Title: Fraser extracellular matrix complex subunit 1 (FRAS1), Sus scrofa

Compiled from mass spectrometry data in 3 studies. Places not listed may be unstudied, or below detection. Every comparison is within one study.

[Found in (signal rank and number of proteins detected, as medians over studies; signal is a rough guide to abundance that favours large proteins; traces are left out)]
* glomerulus | #520 of 1400 (1 study)
* anterior pituitary cells | #2100 of 6400 (1 study)
* left atrium | #2700 of 5200 (1 study)
* right atrium | #3200 of 5200 (1 study)

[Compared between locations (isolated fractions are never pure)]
* heart tissue biopsies of pigs | right atrium vs right ventricle | quantified only in right atrium (n=3)